== Bordetella pertussis glnB – Nitrogen regulatory protein ==

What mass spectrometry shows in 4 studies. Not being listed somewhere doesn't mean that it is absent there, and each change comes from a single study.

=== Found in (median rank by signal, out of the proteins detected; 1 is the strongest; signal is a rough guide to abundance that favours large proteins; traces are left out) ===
cultured cells: #550 of 1500 (4 studies, 420 to 830)

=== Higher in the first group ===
hfq deletion vs wild type, both in iron-depleted medium, in Bordetella pertussis Tohama I cultured in Steiner-Scholte medium: quantified only in hfq mutant iron-depleted (n=4)

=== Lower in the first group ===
iron-depleted vs iron-replete medium, wild type, in Bordetella pertussis Tohama I cultured in Steiner-Scholte medium: quantified only in WT iron-replete (n=4)